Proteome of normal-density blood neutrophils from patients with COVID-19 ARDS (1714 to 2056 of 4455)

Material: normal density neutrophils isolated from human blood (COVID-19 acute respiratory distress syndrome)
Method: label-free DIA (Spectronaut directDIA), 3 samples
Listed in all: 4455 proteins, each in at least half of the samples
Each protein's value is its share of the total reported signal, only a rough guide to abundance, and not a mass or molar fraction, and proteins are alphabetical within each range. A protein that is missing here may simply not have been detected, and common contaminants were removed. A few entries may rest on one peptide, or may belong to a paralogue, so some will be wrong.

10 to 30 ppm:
ABCF1 (ATP-binding cassette sub-family F member 1)
ABHD10 (Palmitoyl-protein thioesterase ABHD10, mitochondrial)
ABHD14B (Putative protein-lysine deacylase ABHD14B)
ABR (Active breakpoint cluster region-related protein)
ACAD9 (Complex I assembly factor ACAD9, mitochondrial)
ACOT8 (Acyl-coenzyme A thioesterase 8)
ACOT9 (Acyl-coenzyme A thioesterase 9, mitochondrial)
ACP1 (Low molecular weight phosphotyrosine protein phosphatase)
ADRM1 (Proteasomal ubiquitin receptor ADRM1)
AGO1 (Protein argonaute-1)
AGTPBP1 (Cytosolic carboxypeptidase 1)
AHCYL1 (S-adenosylhomocysteine hydrolase-like protein 1)
AIMP1 (Aminoacyl tRNA synthase complex-interacting multifunctional protein 1)
ALDH6A1 (Methylmalonate-semialdehyde/malonate-semialdehyde dehydrogenase [acylating], mitochondrial)
ANO10 (Anoctamin-10)
AP2S1 (AP-2 complex subunit sigma)
AP3S1 (AP-3 complex subunit sigma-1)
APIP (Methylthioribulose-1-phosphate dehydratase)
APPL2 (DCC-interacting protein 13-beta)
ARAF (Serine/threonine-protein kinase A-Raf)
ARHGAP15 (Rho GTPase-activating protein 15)
ARHGAP18 (Rho GTPase-activating protein 18)
ARHGEF18 (Rho guanine nucleotide exchange factor 18)
ARSA (Arylsulfatase A)
ATAD3A (ATPase family AAA domain-containing protein 3A)
ATP11A (Phospholipid-transporting ATPase IH)
ATP1B3 (Sodium/potassium-transporting ATPase subunit beta-3)
ATP5IF1 (ATPase inhibitor, mitochondrial)
ATP6V1D (V-type proton ATPase subunit D)
AZGP1 (Zinc-alpha-2-glycoprotein)
BCL2L13 (Bcl-2-like protein 13)
BPNT1 (3'(2'),5'-bisphosphate nucleotidase 1)
BRD4 (Bromodomain-containing protein 4)
BRI3 (Membrane protein BRI3)
BRI3BP (BRI3-binding protein)
BROX (BRO1 domain-containing protein BROX)
BTK (Tyrosine-protein kinase BTK)
CAMKK2 (Calcium/calmodulin-dependent protein kinase kinase 2)
CARHSP1 (Calcium-regulated heat-stable protein 1)
CARS1 (Cysteine--tRNA ligase, cytoplasmic)
CASP8 (Caspase-8)
CBX5 (Chromobox protein homolog 5)
CCDC93 (Coiled-coil domain-containing protein 93)
CD200R1 (Cell surface glycoprotein CD200 receptor 1)
CD300A (CMRF35-like molecule 8)
CD48 (CD48 antigen)
CDC5L (Cell division cycle 5-like protein)
CDIPT (CDP-diacylglycerol--inositol 3-phosphatidyltransferase)
CDK5 (Cyclin-dependent kinase 5)
CDK5RAP3 (CDK5 regulatory subunit-associated protein 3)
CDKN2AIP (CDKN2A-interacting protein)
CEBPB (CCAAT/enhancer-binding protein beta)
CES1 (Liver carboxylesterase 1)
CHMP5 (Charged multivesicular body protein 5)
CHTOP (Chromatin target of PRMT1 protein)
CKAP5 (Cytoskeleton-associated protein 5)
CLEC4D (C-type lectin domain family 4 member D)
CMPK1 (UMP-CMP kinase)
CNOT1 (CCR4-NOT transcription complex subunit 1)
COASY (Bifunctional coenzyme A synthase)
COPS2 (COP9 signalosome complex subunit 2)
COPZ1 (Coatomer subunit zeta-1)
CPSF6 (Cleavage and polyadenylation specificity factor subunit 6)
CPSF7 (Cleavage and polyadenylation specificity factor subunit 7)
CREB1 (Cyclic AMP-responsive element-binding protein 1)
CRP (C-reactive protein)
CSNK2B (Casein kinase II subunit beta)
CST7 (Cystatin-F)
CTSH (Pro-cathepsin H)
CUL4B (Cullin-4B)
CUL5 (Cullin-5)
CYBRD1 (Plasma membrane ascorbate-dependent reductase CYBRD1)
CYC1 (Cytochrome c1, heme protein, mitochondrial)
CZIB (CXXC motif containing zinc binding protein)
DARS2 (Aspartate--tRNA ligase, mitochondrial)
DCTN3 (Dynactin subunit 3)
DDX42 (ATP-dependent RNA helicase DDX42)
DHCR7 (7-dehydrocholesterol reductase)
DIAPH2 (Protein diaphanous homolog 2)
DIP2B (Disco-interacting protein 2 homolog B)
DLAT (Dihydrolipoyllysine-residue acetyltransferase component of pyruvate dehydrogenase complex, mitochondrial)
DNAJB1 (DnaJ homolog subfamily B member 1)
DNAJC7 (DnaJ homolog subfamily C member 7)
DOK1 (Docking protein 1)
DPM1 (Dolichol-phosphate mannosyltransferase subunit 1)
DPYD (Dihydropyrimidine dehydrogenase [NADP(+)])
DRG1 (Developmentally-regulated GTP-binding protein 1)
DTYMK (Thymidylate kinase)
DYNC1I2 (Cytoplasmic dynein 1 intermediate chain 2)
EBP (3-beta-hydroxysteroid-Delta(8),Delta(7)-isomerase)
ECHDC1 (Ethylmalonyl-CoA decarboxylase)
EDF1 (Endothelial differentiation-related factor 1)
EIF1AX (Eukaryotic translation initiation factor 1A, X-chromosomal)
EIF3G (Eukaryotic translation initiation factor 3 subunit G)
EIF3H (Eukaryotic translation initiation factor 3 subunit H)
EIF3J (Eukaryotic translation initiation factor 3 subunit J)
EIF4E (Eukaryotic translation initiation factor 4E)
EIF4G1 (Eukaryotic translation initiation factor 4 gamma 1)
EIF5 (Eukaryotic translation initiation factor 5)
ELOB (Elongin-B)
EMD (Emerin)
EME1 (Structure-specific endonuclease subunit EME1)
ENO2 (Gamma-enolase)
EPS15L1 (Epidermal growth factor receptor substrate 15-like 1)
EXOC2 (Exocyst complex component 2)
EXOC3 (Exocyst complex component 3)
EXOC5 (Exocyst complex component 5)
EXOC6 (Exocyst complex component 6)
EXOC7 (Exocyst complex component 7)
FAM114A2 (Protein FAM114A2)
FAM162A (Protein FAM162A)
FAM98B (Protein FAM98B)
FARSA (Phenylalanine--tRNA ligase alpha subunit)
FAU (Ubiquitin-like FUBI-ribosomal protein eS30 fusion protein)
FCGR1A (High affinity immunoglobulin gamma Fc receptor I)
FDPS (Farnesyl pyrophosphate synthase)
FGD4 (FYVE, RhoGEF and PH domain-containing protein 4)
FKBP8 (Peptidyl-prolyl cis-trans isomerase FKBP8)
FNTA (Protein farnesyltransferase/geranylgeranyltransferase type-1 subunit alpha)
FUCA1 (Tissue alpha-L-fucosidase)
GABARAP (Gamma-aminobutyric acid receptor-associated protein)
GBP5 (Guanylate-binding protein 5)
GFPT1 (Glutamine--fructose-6-phosphate aminotransferase [isomerizing] 1)
GMFB (Glia maturation factor beta)
GMPS (GMP synthase [glutamine-hydrolyzing])
GOLGA7 (Golgin subfamily A member 7)
GPR84 (G-protein coupled receptor 84)
GPS1 (COP9 signalosome complex subunit 1)
GPX1 (Glutathione peroxidase 1)
GTPBP1 (GTP-binding protein 1)
GUK1 (Guanylate kinase)
HACD4 (Very-long-chain (3R)-3-hydroxyacyl-CoA dehydratase 4)
HAGH (Hydroxyacylglutathione hydrolase, mitochondrial)
HDHD2 (Haloacid dehalogenase-like hydrolase domain-containing protein 2)
HDLBP (Vigilin)
HINT3 (Adenosine 5'-monophosphoramidase HINT3)
HMOX2 (Heme oxygenase 2)
HNRNPA0 (Heterogeneous nuclear ribonucleoprotein A0)
HOOK3 (Protein Hook homolog 3)
HSPA2 (Heat shock-related 70 kDa protein 2)
HSPA4L (Heat shock 70 kDa protein 4L)
IFI30 (Gamma-interferon-inducible lysosomal thiol reductase)
IFITM2 (Interferon-induced transmembrane protein 2)
IL1R2 (Interleukin-1 receptor type 2)
IMPA2 (Inositol monophosphatase 2)
IPCEF1 (Interactor protein for cytohesin exchange factors 1)
IPO7 (Importin-7)
ITGA2B (Integrin alpha-IIb)
ITGB3 (Integrin beta-3)
ITSN2 (Intersectin-2)
JPT1 (Jupiter microtubule associated homolog 1)
KLC1 (Kinesin light chain 1)
KPNA6 (Importin subunit alpha-7)
LANCL1 (Glutathione S-transferase LANCL1)
LCK (Tyrosine-protein kinase Lck)
LGALS7 (Galectin-7)
LGALS9 (Galectin-9)
LILRA2 (Leukocyte immunoglobulin-like receptor subfamily A member 2)
LIMD2 (LIM domain-containing protein 2)
LPCAT1 (Lysophosphatidylcholine acyltransferase 1)
LRRC25 (Leucine-rich repeat-containing protein 25)
LSM2 (U6 snRNA-associated Sm-like protein LSm2)
LSM8 (U6 snRNA-associated Sm-like protein LSm8)
LST1 (Leukocyte-specific transcript 1 protein)
LYPLA2 (Acyl-protein thioesterase 2)
MAP4K4 (Mitogen-activated protein kinase kinase kinase kinase 4)
MAT2A (S-adenosylmethionine synthase isoform type-2)
MAVS (Mitochondrial antiviral-signaling protein)
MECP2 (Methyl-CpG-binding protein 2)
MEMO1 (Protein MEMO1)
MESD (LRP chaperone MESD)
METTL9 (Protein-L-histidine N-pros-methyltransferase)
MGLL (Monoglyceride lipase)
MGST3 (Glutathione S-transferase 3, mitochondrial)
MTMR3 (Phosphatidylinositol-3,5-bisphosphate 3-phosphatase MTMR3)
MTPN (Myotrophin)
NACA (Nascent polypeptide-associated complex subunit alpha, muscle-specific form)
NAE1 (NEDD8-activating enzyme E1 regulatory subunit)
NAIP (Baculoviral IAP repeat-containing protein 1)
NASP (Nuclear autoantigenic sperm protein)
NCBP1 (Nuclear cap-binding protein subunit 1)
NDRG1 (Protein NDRG1)
NDUFA13 (NADH dehydrogenase [ubiquinone] 1 alpha subcomplex subunit 13)
NDUFA4 (Cytochrome c oxidase subunit NDUFA4)
NDUFA8 (NADH dehydrogenase [ubiquinone] 1 alpha subcomplex subunit 8)
NDUFB9 (NADH dehydrogenase [ubiquinone] 1 beta subcomplex subunit 9)
NDUFV1 (NADH dehydrogenase [ubiquinone] flavoprotein 1, mitochondrial)
NEDD4 (E3 ubiquitin-protein ligase NEDD4)
NEK7 (Serine/threonine-protein kinase Nek7)
NHLRC2 (NHL repeat-containing protein 2)
NHSL2 (NHS-like protein 2)
NLRX1 (NLR family member X1)
NRM (Nurim)
NUDC (Nuclear migration protein nudC)
NUP153 (Nuclear pore complex protein Nup153)
OGFR (Opioid growth factor receptor)
OPA1 (Dynamin-like GTPase OPA1, mitochondrial)
OXCT1 (Succinyl-CoA:3-ketoacid coenzyme A transferase 1, mitochondrial)
P0DOX2 (Immunoglobulin alpha-2 heavy chain)
PABPN1 (Polyadenylate-binding protein 2)
PACS1 (Phosphofurin acidic cluster sorting protein 1)
PAXX (Protein PAXX)
PBRM1 (Protein polybromo-1)
PCNP (PEST proteolytic signal-containing nuclear protein)
PCYOX1L (Prenylcysteine oxidase 1-like)
PCYT1A (Choline-phosphate cytidylyltransferase A)
PDAP1 (28 kDa heat- and acid-stable phosphoprotein)
PDCD5 (Programmed cell death protein 5)
PDIA5 (Protein disulfide-isomerase A5)
PDS5A (Sister chromatid cohesion protein PDS5 homolog A)
PECR (Peroxisomal trans-2-enoyl-CoA reductase)
PFDN1 (Prefoldin subunit 1)
PFDN2 (Prefoldin subunit 2)
PGRMC1 (Membrane-associated progesterone receptor component 1)
PGRMC2 (Membrane-associated progesterone receptor component 2)
PHKG2 (Phosphorylase b kinase gamma catalytic chain, liver/testis isoform)
PIGS (GPI-anchor transamidase component PIGS)
PITHD1 (PITH domain-containing protein 1)
POGLUT3 (Protein O-glucosyltransferase 3)
PPBP (Platelet basic protein)
PPCS (Phosphopantothenate--cysteine ligase)
PPID (Peptidyl-prolyl cis-trans isomerase D)
PPM1A (Protein phosphatase 1A)
PPP5C (Serine/threonine-protein phosphatase 5)
PRKAG1 (5'-AMP-activated protein kinase subunit gamma-1)
PRPF6 (Pre-mRNA-processing factor 6)
PRPS2 (Ribose-phosphate pyrophosphokinase 2)
PRPSAP2 (Phosphoribosyl pyrophosphate synthase-associated protein 2)
PSD4 (PH and SEC7 domain-containing protein 4)
PSIP1 (PC4 and SFRS1-interacting protein)
PSMB7 (Proteasome subunit beta type-7)
PTK2 (Focal adhesion kinase 1)
PTPN7 (Tyrosine-protein phosphatase non-receptor type 7)
QDPR (Dihydropteridine reductase)
RAB3GAP1 (Rab3 GTPase-activating protein catalytic subunit)
RABL6 (Rab-like protein 6)
RAD50 (DNA repair protein RAD50)
RAE1 (mRNA export factor RAE1)
RANGAP1 (Ran GTPase-activating protein 1)
RAP1GAP2 (Rap1 GTPase-activating protein 2)
RAVER1 (Ribonucleoprotein PTB-binding 1)
RBM12 (RNA-binding protein 12)
RBM8A (RNA-binding protein 8A)
RDH11 (Retinol dehydrogenase 11)
RECQL (ATP-dependent DNA helicase Q1)
REL (Proto-oncogene c-Rel)
RELA (Transcription factor p65)
REP15 (Rab15 effector protein)
RHOT1 (Mitochondrial Rho GTPase 1)
RIC8A (Chaperone Ric-8A)
RNPS1 (RNA-binding protein with serine-rich domain 1)
RPL29 (Large ribosomal subunit protein eL29)
RPL34 (Large ribosomal subunit protein eL34)
RPL36 (Large ribosomal subunit protein eL36)
RPRD1B (Regulation of nuclear pre-mRNA domain-containing protein 1B)
RPS15 (Small ribosomal subunit protein uS19)
RPS24 (Small ribosomal subunit protein eS24)
RPS26 (Small ribosomal subunit protein eS26)
RPS28 (Small ribosomal subunit protein eS28)
RPS29 (Small ribosomal subunit protein uS14)
RTCA (RNA 3'-terminal phosphate cyclase)
SAE1 (SUMO-activating enzyme subunit 1)
SAFB (Scaffold attachment factor B1)
SAMM50 (Sorting and assembly machinery component 50 homolog)
SAP18 (Histone deacetylase complex subunit SAP18)
SCAMP3 (Secretory carrier-associated membrane protein 3)
SDF2L1 (Stromal cell-derived factor 2-like protein 1)
SDHB (Succinate dehydrogenase [ubiquinone] iron-sulfur subunit, mitochondrial)
SEC23IP (SEC23-interacting protein)
SEC61A1 (Protein transport protein Sec61 subunit alpha isoform 1)
SEC61B (Protein transport protein Sec61 subunit beta)
SEC62 (Translocation protein SEC62)
SEH1L (Nucleoporin SEH1)
SEPTIN11 (Septin-11)
SHMT2 (Serine hydroxymethyltransferase, mitochondrial)
SIGLEC9 (Sialic acid-binding Ig-like lectin 9)
SIRPB1 (Signal-regulatory protein beta-1)
SKP1 (S-phase kinase-associated protein 1)
SLC25A10 (Mitochondrial dicarboxylate carrier)
SLC25A40 (Mitochondrial glutathione transporter SLC25A40)
SLC44A1 (Choline transporter-like protein 1)
SLFN5 (Schlafen family member 5)
SLPI (Antileukoproteinase)
SMS (Spermine synthase)
SNAP29 (Synaptosomal-associated protein 29)
SNX11 (Sorting nexin-11)
SORD (Sorbitol dehydrogenase)
SP100 (Nuclear autoantigen Sp-100)
SPCS3 (Signal peptidase complex subunit 3)
SPG21 (Maspardin)
SRP68 (Signal recognition particle subunit SRP68)
SRPK1 (SRSF protein kinase 1)
SRSF9 (Serine/arginine-rich splicing factor 9)
STK38 (Serine/threonine-protein kinase 38)
STOML2 (Stomatin-like protein 2, mitochondrial)
STRIP1 (Striatin-interacting protein 1)
STXBP3 (Syntaxin-binding protein 3)
SUCLA2 (Succinate--CoA ligase [ADP-forming] subunit beta, mitochondrial)
SUCLG2 (Succinate--CoA ligase [GDP-forming] subunit beta, mitochondrial)
SUMO1 (Small ubiquitin-related modifier 1)
SUPT5H (Transcription elongation factor SPT5)
SVIP (Small VCP/p97-interacting protein)
SWAP70 (Switch-associated protein 70)
TBC1D15 (TBC1 domain family member 15)
TBCB (Tubulin-folding cofactor B)
TIAL1 (Nucleolysin TIAR)
TIMP1 (Metalloproteinase inhibitor 1)
TIPRL (TIP41-like protein)
TLR8 (Toll-like receptor 8)
TM9SF3 (Transmembrane 9 superfamily member 3)
TMED2 (Transmembrane emp24 domain-containing protein 2)
TMED4 (Transmembrane emp24 domain-containing protein 4)
TMED5 (Transmembrane emp24 domain-containing protein 5)
TMEM109 (Voltage-gated monoatomic cation channel TMEM109)
TMX3 (Protein disulfide-isomerase TMX3)
TMX4 (Thioredoxin-related transmembrane protein 4)
TNFAIP2 (Tumor necrosis factor alpha-induced protein 2)
TNFAIP6 (Tumor necrosis factor-inducible gene 6 protein)
TOMM70 (Mitochondrial import receptor subunit TOM70)
TOR1B (Torsin-1B)
TP53I3 (Quinone oxidoreductase PIG3)
TPM4 (Tropomyosin alpha-4 chain)
TRABD (TraB domain-containing protein)
TRAPPC3 (Trafficking protein particle complex subunit 3)
TRIM22 (E3 ubiquitin-protein ligase TRIM22)
TSG101 (Tumor susceptibility gene 101 protein)
TSPAN14 (Tetraspanin-14)
TST (Thiosulfate sulfurtransferase)
TTC7B (Tetratricopeptide repeat protein 7B)
UBA3 (NEDD8-activating enzyme E1 catalytic subunit)
UBE2K (Ubiquitin-conjugating enzyme E2 K)
UCHL3 (Ubiquitin carboxyl-terminal hydrolase isozyme L3)
UFD1 (Ubiquitin recognition factor in ER-associated degradation protein 1)
USP39 (Ubiquitin carboxyl-terminal hydrolase 39)
VKORC1 (Vitamin K epoxide reductase complex subunit 1)
VPS13C (Intermembrane lipid transfer protein VPS13C)
VPS39 (Vam6/Vps39-like protein)
WDFY4 (WD repeat- and FYVE domain-containing protein 4)
WDR37 (WD repeat-containing protein 37)
WDR44 (WD repeat-containing protein 44)
WDR82 (WD repeat-containing protein 82)
ZNF207 (BUB3-interacting and GLEBS motif-containing protein ZNF207)
ZNF512 (Zinc finger protein 512)